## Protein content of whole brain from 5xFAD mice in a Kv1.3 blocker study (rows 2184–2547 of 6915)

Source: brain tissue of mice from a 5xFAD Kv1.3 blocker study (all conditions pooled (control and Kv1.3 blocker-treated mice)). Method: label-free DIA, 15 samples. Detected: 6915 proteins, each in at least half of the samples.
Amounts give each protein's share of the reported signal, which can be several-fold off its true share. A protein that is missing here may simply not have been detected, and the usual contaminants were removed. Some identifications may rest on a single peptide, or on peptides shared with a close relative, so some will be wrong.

2184. Neuroligin-3 (Nlgn3) | 45 ppm
2185. Mitochondrial import inner membrane translocase subunit Tim8 B (Timm8b) | 45 ppm
2186. Mannose-1-phosphate guanylyltransferase catalytic subunit beta (Gmppb) | 45 ppm
2187. MYG1 exonuclease (Myg1) | 45 ppm
2188. Inositol-3-phosphate synthase 1 (Isyna1) | 45 ppm
2189. Calsyntenin-1 (Clstn1) | 45 ppm
2190. Regulator of G-protein signaling 7-binding protein (Rgs7bp) | 45 ppm
2191. RNA cytosine C(5)-methyltransferase NSUN2 (Nsun2) | 44 ppm
2192. Group 10 secretory phospholipase A2 (Pla2g10) | 44 ppm
2193. SWI/SNF complex subunit SMARCC2 (Smarcc2) | 44 ppm
2194. WD repeat-containing protein 13 (Wdr13) | 44 ppm
2195. Endoplasmic reticulum aminopeptidase 1 (Erap1) | 44 ppm
2196. Heat shock 70 kDa protein 12B (Hspa12b) | 44 ppm
2197. Cytochrome c oxidase assembly factor 7 (Coa7) | 44 ppm
2198. Small ribosomal subunit protein mS27 (Mrps27) | 44 ppm
2199. Serine/threonine-protein kinase WNK2 (Wnk2) | 44 ppm
2200. Heme oxygenase 2 (Hmox2) | 44 ppm
2201. Synaptotagmin-12 (Syt12) | 44 ppm
2202. Calponin-3 (Cnn3) | 44 ppm
2203. Serine/threonine-protein kinase A-Raf (Araf) | 44 ppm
2204. Mapk-regulated corepressor-interacting protein 1 (Mcrip1) | 44 ppm
2205. Receptor-type tyrosine-protein phosphatase eta (Ptprj) | 44 ppm
2206. Golgi apparatus protein 1 (Glg1) | 44 ppm
2207. DmX-like protein 1 (Dmxl1) | 44 ppm
2208. 5'-AMP-activated protein kinase subunit gamma-2 (Prkag2) | 44 ppm
2209. Adhesion G protein-coupled receptor B1 (Adgrb1) | 44 ppm
2210. Eukaryotic translation initiation factor 3 subunit E (Eif3e) | 44 ppm
2211. Regulator of G-protein signaling 6 (Rgs6) | 44 ppm
2212. Eukaryotic translation initiation factor 3 subunit J-A (Eif3j1) | 44 ppm
2213. Clavesin-1 (Clvs1) | 44 ppm
2214. Testican-2 (Spock2) | 44 ppm
2215. Cyclin-G-associated kinase (Gak) | 44 ppm
2216. Zinc transporter ZIP10 (Slc39a10) | 44 ppm
2217. Vasodilator-stimulated phosphoprotein (Vasp) | 44 ppm
2218. TSC22 domain family protein 2 (Tsc22d2) | 43 ppm
2219. Actin-like protein 6A (Actl6a) | 43 ppm
2220. Transmembrane 9 superfamily member 4 (Tm9sf4) | 43 ppm
2221. G-protein coupled receptor family C group 5 member B (Gprc5b) | 43 ppm
2222. NIF3-like protein 1 (Nif3l1) | 43 ppm
2223. Serine/threonine-protein phosphatase 2A catalytic subunit beta isoform (Ppp2cb) | 43 ppm
2224. IST1 homolog (Ist1) | 43 ppm
2225. OCIA domain-containing protein 1 (Ociad1) | 43 ppm
2226. Membrane protein MLC1 (Mlc1) | 43 ppm
2227. Phosphatidylinositol-3-phosphate phosphatase MTMR1 (Mtmr1) | 43 ppm
2228. Acetyl-coenzyme A thioesterase (Acot12) | 43 ppm
2229. Autophagy-related protein 2 homolog B (Atg2b) | 43 ppm
2230. Eukaryotic translation initiation factor 3 subunit L (Eif3l) | 43 ppm
2231. Fibronectin type-III domain-containing protein 3A (Fndc3a) | 43 ppm
2232. UPF0606 protein KIAA1549 (Kiaa1549) | 43 ppm
2233. Clathrin interactor 1 (Clint1) | 43 ppm
2234. Transmembrane protein 256 (Tmem256) | 43 ppm
2235. Ras-related protein Rab-24 (Rab24) | 43 ppm
2236. Palmitoyltransferase ZDHHC17 (Zdhhc17) | 43 ppm
2237. Secretogranin-1 (Chgb) | 43 ppm
2238. Cystine/glutamate transporter (Slc7a11) | 43 ppm
2239. Serine/arginine-rich splicing factor 6 (Srsf6) | 43 ppm
2240. Glutamate--cysteine ligase regulatory subunit (Gclm) | 43 ppm
2241. Metabotropic glutamate receptor 5 (Grm5) | 43 ppm
2242. Endothelial differentiation-related factor 1 (Edf1) | 42 ppm
2243. 5-oxoprolinase (Oplah) | 42 ppm
2244. Neuroendocrine convertase 2 (Pcsk2) | 42 ppm
2245. Ras-related GTP-binding protein C (Rragc) | 42 ppm
2246. Sortilin (Sort1) | 42 ppm
2247. Dehydrogenase/reductase SDR family member 7C (Dhrs7c) | 42 ppm
2248. SCY1-like protein 2 (Scyl2) | 42 ppm
2249. Phosphoacetylglucosamine mutase (Pgm3) | 42 ppm
2250. Rab GTPase-activating protein 1 (Rabgap1) | 42 ppm
2251. Ribonuclease 4 (Rnase4) | 42 ppm
2252. Rabankyrin-5 (Ankfy1) | 42 ppm
2253. E3 ubiquitin-protein ligase PPP1R11 (Ppp1r11) | 42 ppm
2254. EARP and GARP complex-interacting protein 1 (Eipr1) | 42 ppm
2255. Prefoldin subunit 3 (Vbp1) | 42 ppm
2256. RWD domain-containing protein 1 (Rwdd1) | 42 ppm
2257. VWFA and cache domain-containing protein 1 (Cachd1) | 42 ppm
2258. Synaptotagmin-2 (Syt2) | 42 ppm
2259. MAP7 domain-containing protein 1 (Map7d1) | 42 ppm
2260. Krueppel-like factor 7 (Klf7) | 42 ppm
2261. U6 snRNA-associated Sm-like protein LSm2 (Lsm2) | 42 ppm
2262. La-related protein 1 (Larp1) | 42 ppm
2263. Acyl-coenzyme A thioesterase MBLAC2 (Mblac2) | 42 ppm
2264. Endophilin-A3 (Sh3gl3) | 42 ppm
2265. Ras-related protein Rab-8A (Rab8a) | 42 ppm
2266. Splicing factor 1 (Sf1) | 42 ppm
2267. E3 ubiquitin-protein ligase RNF34 (Rnf34) | 42 ppm
2268. Eukaryotic translation initiation factor 3 subunit D (Eif3d) | 42 ppm
2269. Epimerase family protein SDR39U1 (Sdr39u1) | 42 ppm
2270. Protein FAM3C (Fam3c) | 42 ppm
2271. Nucleoredoxin (Nxn) | 41 ppm
2272. Anion exchange protein 3 (Slc4a3) | 41 ppm
2273. Protein lin-7 homolog B (Lin7b) | 41 ppm
2274. Vacuolar protein sorting-associated protein 53 homolog (Vps53) | 41 ppm
2275. NADH-ubiquinone oxidoreductase chain 3 (mt-Nd3) | 41 ppm
2276. Laminin subunit beta-2 (Lamb2) | 41 ppm
2277. Metal transporter CNNM1 (Cnnm1) | 41 ppm
2278. Lysosomal-trafficking regulator (Lyst) | 41 ppm
2279. N-acetyl-D-glucosamine kinase (Nagk) | 41 ppm
2280. Roundabout homolog 3 (Robo3) | 41 ppm
2281. WD repeat and FYVE domain-containing protein 3 (Wdfy3) | 41 ppm
2282. Ubiquitin domain-containing protein UBFD1 (Ubfd1) | 41 ppm
2283. Cold-inducible RNA-binding protein (Cirbp) | 41 ppm
2284. Acidic leucine-rich nuclear phosphoprotein 32 family member E (Anp32e) | 41 ppm
2285. CLIP-associating protein 2 (Clasp2) | 41 ppm
2286. NEDD8-activating enzyme E1 catalytic subunit (Uba3) | 41 ppm
2287. C2 calcium-dependent domain-containing protein 4C (C2cd4c) | 41 ppm
2288. Retinol-binding protein 1 (Rbp1) | 41 ppm
2289. Dystroglycan 1 (Dag1) | 41 ppm
2290. Gamma-aminobutyric acid receptor subunit gamma-1 (Gabrg1) | 41 ppm
2291. Sodium-dependent proline transporter (Slc6a7) | 41 ppm
2292. Protein-lysine N-trimethyltransferase SMYD5 (Smyd5) | 41 ppm
2293. Synaptotagmin-5 (Syt5) | 41 ppm
2294. Ubiquitin recognition factor in ER-associated degradation protein 1 (Ufd1) | 41 ppm
2295. NADH dehydrogenase [ubiquinone] 1 alpha subcomplex assembly factor 3 (Ndufaf3) | 41 ppm
2296. Diacylglycerol kinase eta (Dgkh) | 41 ppm
2297. Formin-like protein 2 (Fmnl2) | 41 ppm
2298. Tubulin-specific chaperone C (Tbcc) | 41 ppm
2299. Neurosecretory protein VGF (Vgf) | 41 ppm
2300. Acyl-coenzyme A thioesterase 1 (Acot1) | 41 ppm
2301. Developmentally-regulated GTP-binding protein 2 (Drg2) | 41 ppm
2302. Serine/threonine-protein phosphatase 6 catalytic subunit (Ppp6c) | 41 ppm
2303. STE20-like serine/threonine-protein kinase (Slk) | 41 ppm
2304. Peptidyl-prolyl cis-trans isomerase FKBP1B (Fkbp1b) | 40 ppm
2305. Adenylate cyclase type 9 (Adcy9) | 40 ppm
2306. Choline transporter-like protein 2 (Slc44a2) | 40 ppm
2307. Syntaxin-17 (Stx17) | 40 ppm
2308. Mitochondrial fission process protein 1 (Mtfp1) | 40 ppm
2309. Protein phosphatase 1F (Ppm1f) | 40 ppm
2310. Nicotinamide phosphoribosyltransferase (Nampt) | 40 ppm
2311. Solute carrier family 12 member 2 (Slc12a2) | 40 ppm
2312. Protein flightless-1 homolog (Flii) | 40 ppm
2313. E3 ubiquitin-protein ligase Hakai (Cbll1) | 40 ppm
2314. Rab-like protein 6 (Rabl6) | 40 ppm
2315. Guanine nucleotide-exchange factor SEC12 (Preb) | 40 ppm
2316. TBC1 domain family member 10B (Tbc1d10b) | 40 ppm
2317. Intraflagellar transport protein 27 homolog (Ift27) | 40 ppm
2318. Protein transport protein Sec61 subunit alpha isoform 1 (Sec61a1) | 40 ppm
2319. Secretogranin-2 (Scg2) | 40 ppm
2320. Receptor-type tyrosine-protein phosphatase N2 (Ptprn2) | 40 ppm
2321. Opioid growth factor receptor (Ogfr) | 40 ppm
2322. Uridine-cytidine kinase-like 1 (Uckl1) | 40 ppm
2323. LRP chaperone MESD (Mesd) | 40 ppm
2324. Aldose reductase-related protein 2 (Akr1b8) | 40 ppm
2325. Outer mitochondrial transmembrane helix translocase (Atad1) | 40 ppm
2326. B-cell receptor-associated protein 31 (Bcap31) | 40 ppm
2327. Adhesion G protein-coupled receptor L1 (Adgrl1) | 40 ppm
2328. Dolichol kinase (Dolk) | 40 ppm
2329. Gasdermin-D (Gsdmd) | 40 ppm
2330. Mitochondrial import inner membrane translocase subunit Tim13 (Timm13) | 40 ppm
2331. Atlastin-2 (Atl2) | 40 ppm
2332. BTB/POZ domain-containing protein 17 (Btbd17) | 40 ppm
2333. Xaa-Pro aminopeptidase 3 (Xpnpep3) | 40 ppm
2334. Exocyst complex component 3 (Exoc3) | 40 ppm
2335. Dynamin-2 (Dnm2) | 40 ppm
2336. MAP/microtubule affinity-regulating kinase 4 (Mark4) | 40 ppm
2337. COMM domain-containing protein 7 (Commd7) | 40 ppm
2338. Rab11 family-interacting protein 5 (Rab11fip5) | 40 ppm
2339. Large proline-rich protein BAG6 (Bag6) | 40 ppm
2340. Ribosomal protein eL22-like 1 (Rpl22l1) | 40 ppm
2341. Tropomodulin-1 (Tmod1) | 40 ppm
2342. Tuberin (Tsc2) | 40 ppm
2343. E3 ubiquitin-protein ligase MARCHF5 (Marchf5) | 40 ppm
2344. Aldehyde dehydrogenase family 3 member A2 (Aldh3a2) | 40 ppm
2345. Aminoacyl tRNA synthase complex-interacting multifunctional protein 1 (Aimp1) | 39 ppm
2346. Protein SEC13 homolog (Sec13) | 39 ppm
2347. Protein CutA (Cuta) | 39 ppm
2348. O-phosphoseryl-tRNA(Sec) selenium transferase (Sepsecs) | 39 ppm
2349. C-Jun-amino-terminal kinase-interacting protein 4 (Spag9) | 39 ppm
2350. GMP reductase 2 (Gmpr2) | 39 ppm
2351. ATP-binding cassette sub-family E member 1 (Abce1) | 39 ppm
2352. Large ribosomal subunit protein mL37 (Mrpl37) | 39 ppm
2353. Regulating synaptic membrane exocytosis protein 1 (Rims1) | 39 ppm
2354. Transgelin-2 (Tagln2) | 39 ppm
2355. GTP-binding protein Di-Ras1 (Diras1) | 39 ppm
2356. DENN domain-containing protein 1A (Dennd1a) | 39 ppm
2357. Disintegrin and metalloproteinase domain-containing protein 11 (Adam11) | 39 ppm
2358. SPARC-related modular calcium-binding protein 1 (Smoc1) | 39 ppm
2359. Synaptotagmin-17 (Syt17) | 39 ppm
2360. Tetraspanin-7 (Tspan7) | 39 ppm
2361. Sodium/potassium/calcium exchanger 4 (Slc24a4) | 39 ppm
2362. Eukaryotic translation initiation factor 3 subunit K (Eif3k) | 39 ppm
2363. Protein shisa-4 (Shisa4) | 39 ppm
2364. Ragulator complex protein LAMTOR5 (Lamtor5) | 39 ppm
2365. PHD finger protein 10 (Phf10) | 39 ppm
2366. Potassium/sodium hyperpolarization-activated cyclic nucleotide-gated channel 2 (Hcn2) | 39 ppm
2367. Mitochondrial import inner membrane translocase subunit Tim22 (Timm22) | 39 ppm
2368. Zinc finger FYVE domain-containing protein 1 (Zfyve1) | 39 ppm
2369. Hematopoietic progenitor cell antigen CD34 (Cd34) | 39 ppm
2370. ELAV-like protein 2 (Elavl2) | 39 ppm
2371. Protein ARK2N (Ark2n) | 39 ppm
2372. Angiotensin-converting enzyme (Ace) | 39 ppm
2373. E3 ubiquitin-protein ligase NEDD4-like (Nedd4l) | 39 ppm
2374. Stalled ribosome sensor GCN1 (Gcn1) | 39 ppm
2375. Protein phosphatase 1 regulatory subunit 29 (Elfn2) | 39 ppm
2376. Heterogeneous nuclear ribonucleoprotein H2 (Hnrnph2) | 39 ppm
2377. Estradiol 17-beta-dehydrogenase 11 (Hsd17b11) | 39 ppm
2378. Protein THEM6 (Them6) | 39 ppm
2379. RBPJ-interacting and tubulin-associated protein 1 (Rita1) | 39 ppm
2380. Inactive phospholipase C-like protein 2 (Plcl2) | 39 ppm
2381. Cation-independent mannose-6-phosphate receptor (Igf2r) | 38 ppm
2382. Semaphorin-7A (Sema7a) | 38 ppm
2383. Mitotic checkpoint protein BUB3 (Bub3) | 38 ppm
2384. N-terminal EF-hand calcium-binding protein 2 (Necab2) | 38 ppm
2385. Ras-related protein Rab-23 (Rab23) | 38 ppm
2386. RuvB-like 1 (Ruvbl1) | 38 ppm
2387. Interleukin-20 receptor subunit alpha (Il20ra) | 38 ppm
2388. ATP-dependent RNA helicase DHX15 (Dhx15) | 38 ppm
2389. Pyridoxine-5'-phosphate oxidase (Pnpo) | 38 ppm
2390. Dolichyl-diphosphooligosaccharide--protein glycosyltransferase subunit STT3B (Stt3b) | 38 ppm
2391. Centrosomal protein of 170 kDa protein B (Cep170b) | 38 ppm
2392. Tyrosine-protein phosphatase non-receptor type 6 (Ptpn6) | 38 ppm
2393. WD repeat domain phosphoinositide-interacting protein 2 (Wipi2) | 38 ppm
2394. Ribonuclease P protein subunit p38 (Rpp38) | 38 ppm
2395. Inactive phospholipase C-like protein 1 (Plcl1) | 38 ppm
2396. Girdin (Ccdc88a) | 38 ppm
2397. Protein VAC14 homolog (Vac14) | 38 ppm
2398. Tudor domain-containing protein 7 (Tdrd7) | 38 ppm
2399. Translation machinery-associated protein 7 (Tma7) | 38 ppm
2400. RalBP1-associated Eps domain-containing protein 1 (Reps1) | 38 ppm
2401. Ubiquitin-like-conjugating enzyme ATG3 (Atg3) | 38 ppm
2402. Insulin-degrading enzyme (Ide) | 38 ppm
2403. Metastasis-associated protein MTA2 (Mta2) | 38 ppm
2404. Protein FAM118A (Fam118a) | 38 ppm
2405. GPI inositol-deacylase (Pgap1) | 38 ppm
2406. Copine-4 (Cpne4) | 38 ppm
2407. Serine/arginine-rich splicing factor 10 (Srsf10) | 38 ppm
2408. Hydroxysteroid dehydrogenase-like protein 2 (Hsdl2) | 38 ppm
2409. Geranylgeranyl transferase type-2 subunit beta (Rabggtb) | 38 ppm
2410. Unconventional myosin-Ig (Myo1g) | 37 ppm
2411. Exocyst complex component 2 (Exoc2) | 37 ppm
2412. Nuclear pore complex protein Nup155 (Nup155) | 37 ppm
2413. Traf2 and NCK-interacting protein kinase (Tnik) | 37 ppm
2414. Thioredoxin domain-containing protein 12 (Txndc12) | 37 ppm
2415. Protein JTB (Jtb) | 37 ppm
2416. Calcium-binding and coiled-coil domain-containing protein 1 (Calcoco1) | 37 ppm
2417. Putative RNA-binding protein Luc7-like 1 (Luc7l) | 37 ppm
2418. Calpain-1 catalytic subunit (Capn1) | 37 ppm
2419. Double-stranded RNA-binding protein Staufen homolog 2 (Stau2) | 37 ppm
2420. ELAV-like protein 4 (Elavl4) | 37 ppm
2421. BOS complex subunit NOMO1 (Nomo1) | 37 ppm
2422. Mannosyl-oligosaccharide glucosidase (Mogs) | 37 ppm
2423. Src-like-adapter 2 (Sla2) | 37 ppm
2424. Adenylate cyclase type 1 (Adcy1) | 37 ppm
2425. Sorbin and SH3 domain-containing protein 1 (Sorbs1) | 37 ppm
2426. Nrxn2 | 37 ppm
2427. AP-3 complex subunit mu-1 (Ap3m1) | 37 ppm
2428. ADP-ribose glycohydrolase MACROD2 (Macrod2) | 37 ppm
2429. Probable rRNA-processing protein EBP2 (Ebna1bp2) | 37 ppm
2430. Syntaxin-binding protein 6 (Stxbp6) | 37 ppm
2431. Quinone oxidoreductase-like protein 2 (Cryzl2) | 37 ppm
2432. Protein kinase C-binding protein NELL2 (Nell2) | 37 ppm
2433. Spermine synthase (Sms) | 37 ppm
2434. Proline-rich AKT1 substrate 1 (Akt1s1) | 37 ppm
2435. Eukaryotic translation initiation factor 3 subunit F (Eif3f) | 37 ppm
2436. G-protein coupled receptor-associated sorting protein 2 (Gprasp2) | 37 ppm
2437. Voltage-gated monoatomic cation channel TMEM109 (Tmem109) | 37 ppm
2438. Ribonucleoside-diphosphate reductase subunit M2 B (Rrm2b) | 37 ppm
2439. Arylsulfatase A (Arsa) | 37 ppm
2440. Voltage-dependent calcium channel gamma-2 subunit (Cacng2) | 37 ppm
2441. Chitinase-like protein 3 (Chil3) | 37 ppm
2442. Myeloid-derived growth factor (Mydgf) | 37 ppm
2443. Translocon-associated protein subunit alpha (Ssr1) | 37 ppm
2444. Testican-1 (Spock1) | 37 ppm
2445. Serine/threonine-protein kinase BRSK2 (Brsk2) | 37 ppm
2446. Synaptotagmin-11 (Syt11) | 37 ppm
2447. Receptor expression-enhancing protein 3 (Reep3) | 37 ppm
2448. DOMON domain-containing protein FRRS1L (Frrs1l) | 37 ppm
2449. Proteasomal ubiquitin receptor ADRM1 (Adrm1) | 36 ppm
2450. Immunity-related GTPase family Q protein (Irgq) | 36 ppm
2451. Anamorsin (Ciapin1) | 36 ppm
2452. Protein archease (Zbtb8os) | 36 ppm
2453. ATP-sensitive inward rectifier potassium channel 10 (Kcnj10) | 36 ppm
2454. Elongation factor-like GTPase 1 (Efl1) | 36 ppm
2455. Jupiter microtubule associated homolog 1 (Jpt1) | 36 ppm
2456. Pescadillo homolog (Pes1) | 36 ppm
2457. Calpastatin (Cast) | 36 ppm
2458. Exopolyphosphatase PRUNE1 (Prune1) | 36 ppm
2459. Prostaglandin reductase 2 (Ptgr2) | 36 ppm
2460. Ensconsin (Map7) | 36 ppm
2461. Dehydrogenase/reductase SDR family member 7 (Dhrs7) | 36 ppm
2462. 6-pyruvoyl tetrahydrobiopterin synthase (Pts) | 36 ppm
2463. Tectonin beta-propeller repeat-containing protein 1 (Tecpr1) | 36 ppm
2464. Apoptosis-inducing factor 3 (Aifm3) | 36 ppm
2465. Protocadherin gamma-A4 (Pcdhga4) | 36 ppm
2466. TBC1 domain family member 10A (Tbc1d10a) | 36 ppm
2467. Cyclin-dependent kinase 18 (Cdk18) | 36 ppm
2468. Exocyst complex component 8 (Exoc8) | 36 ppm
2469. Kalirin (Kalrn) | 36 ppm
2470. Ras GTPase-activating protein-binding protein 1 (G3bp1) | 36 ppm
2471. Receptor-type tyrosine-protein phosphatase S (Ptprs) | 36 ppm
2472. Fructosamine-3-kinase (Fn3k) | 36 ppm
2473. Dual specificity mitogen-activated protein kinase kinase 6 (Map2k6) | 36 ppm
2474. Epoxide hydrolase 1 (Ephx1) | 36 ppm
2475. RIMS-binding protein 2 (Rimbp2) | 36 ppm
2476. Gamma-glutamylcyclotransferase (Ggct) | 36 ppm
2477. Metabotropic glutamate receptor 2 (Grm2) | 36 ppm
2478. Annexin A11 (Anxa11) | 36 ppm
2479. Small G protein signaling modulator 1 (Sgsm1) | 36 ppm
2480. Serrate RNA effector molecule homolog (Srrt) | 36 ppm
2481. Adenylate cyclase type 5 (Adcy5) | 36 ppm
2482. Dynactin subunit 3 (Dctn3) | 36 ppm
2483. Non-lysosomal glucosylceramidase (Gba2) | 36 ppm
2484. Histamine N-methyltransferase (Hnmt) | 36 ppm
2485. Lymphocyte activation gene 3 protein (Lag3) | 36 ppm
2486. NADH dehydrogenase [ubiquinone] 1 alpha subcomplex assembly factor 4 (Ndufaf4) | 36 ppm
2487. Sacsin (Sacs) | 36 ppm
2488. Mitochondrial disaggregase (Clpb) | 36 ppm
2489. RNA-binding protein Ro60 (RO60) | 36 ppm
2490. Geranylgeranyl pyrophosphate synthase (Ggps1) | 36 ppm
2491. Striatin-interacting proteins 2 (Strip2) | 36 ppm
2492. E3 ubiquitin-protein ligase SMURF1 (Smurf1) | 36 ppm
2493. Phosphoserine phosphatase (Psph) | 36 ppm
2494. Programmed cell death protein 5 (Pdcd5) | 35 ppm
2495. Putative hydrolase DDAH2 (Ddah2) | 35 ppm
2496. Prostaglandin reductase-3 (Ptgr3) | 35 ppm
2497. Vacuolar protein-sorting-associated protein 36 (Vps36) | 35 ppm
2498. Heat shock protein beta-1 (Hspb1) | 35 ppm
2499. Scaffold attachment factor B1 (Safb) | 35 ppm
2500. Transmembrane 9 superfamily member 2 (Tm9sf2) | 35 ppm
2501. Receptor-type tyrosine-protein phosphatase T (Ptprt) | 35 ppm
2502. Extracellular matrix protein 1 (Ecm1) | 35 ppm
2503. Free fatty acid receptor 2 (Ffar2) | 35 ppm
2504. Scaffold protein ILK (Ilk) | 35 ppm
2505. Tumor susceptibility gene 101 protein (Tsg101) | 35 ppm
2506. Myocardin-related transcription factor B (Mrtfb) | 35 ppm
2507. FERM domain-containing protein 8 (Frmd8) | 35 ppm
2508. Transmembrane protein 132A (Tmem132a) | 35 ppm
2509. Acyl-coenzyme A thioesterase 11 (Acot11) | 35 ppm
2510. NPC intracellular cholesterol transporter 2 (Npc2) | 35 ppm
2511. Vacuolar protein sorting-associated protein 4A (Vps4a) | 35 ppm
2512. Polyadenylate-binding protein-interacting protein 2 (Paip2) | 35 ppm
2513. ERO1-like protein alpha (Ero1a) | 35 ppm
2514. General transcription factor IIF subunit 1 (Gtf2f1) | 35 ppm
2515. Oxysterol-binding protein-related protein 10 (Osbpl10) | 35 ppm
2516. Transportin-2 (Tnpo2) | 35 ppm
2517. Interleukin-18 receptor 1 (Il18r1) | 35 ppm
2518. Glutathione S-transferase kappa 1 (Gstk1) | 35 ppm
2519. NADH dehydrogenase [ubiquinone] 1 alpha subcomplex subunit 1 (Ndufa1) | 35 ppm
2520. SUMO-activating enzyme subunit 2 (Uba2) | 35 ppm
2521. Actin-related protein 10 (Actr10) | 35 ppm
2522. Zinc finger ZZ-type and EF-hand domain-containing protein 1 (Zzef1) | 35 ppm
2523. Syndecan-4 (Sdc4) | 35 ppm
2524. PH and SEC7 domain-containing protein 1 (Psd) | 35 ppm
2525. Serine/threonine-protein kinase PAK 6 (Pak6) | 35 ppm
2526. Zinc finger RNA-binding protein (Zfr) | 34 ppm
2527. Proenkephalin-A (Penk) | 34 ppm
2528. Cobalamin binding intrinsic factor (Cblif) | 34 ppm
2529. E3 ubiquitin-protein ligase MGRN1 (Mgrn1) | 34 ppm
2530. Aspartoacylase (Aspa) | 34 ppm
2531. Adenylosuccinate synthetase isozyme 2 (Adss2) | 34 ppm
2532. Eukaryotic translation initiation factor 4 gamma 1 (Eif4g1) | 34 ppm
2533. Calcium-regulated heat stable protein 1 (Carhsp1) | 34 ppm
2534. Zinc finger C4H2 domain-containing protein (Zc4h2) | 34 ppm
2535. Ras-related protein Rab-22A (Rab22a) | 34 ppm
2536. ER membrane protein complex subunit 1 (Emc1) | 34 ppm
2537. ADP-ribose glycohydrolase MACROD1 (Macrod1) | 34 ppm
2538. Transcription factor 15 (Tcf15) | 34 ppm
2539. Protein S100-A10 (S100a10) | 34 ppm
2540. Fumarylacetoacetase (Fah) | 34 ppm
2541. Transient receptor potential cation channel subfamily V member 2 (Trpv2) | 34 ppm
2542. Serine/threonine-protein kinase MRCK beta (Cdc42bpb) | 34 ppm
2543. Adipocyte-related X-chromosome expressed sequence 1 (Arxes1/Arxes2) | 34 ppm
2544. cAMP-regulated phosphoprotein 21 (Arpp21) | 34 ppm
2545. Mitochondrial nicotinamide adenine dinucleotide transporter SLC25A51 (Slc25a51) | 34 ppm
2546. Nardilysin (Nrdc) | 34 ppm
2547. Adenylate cyclase type 2 (Adcy2) | 34 ppm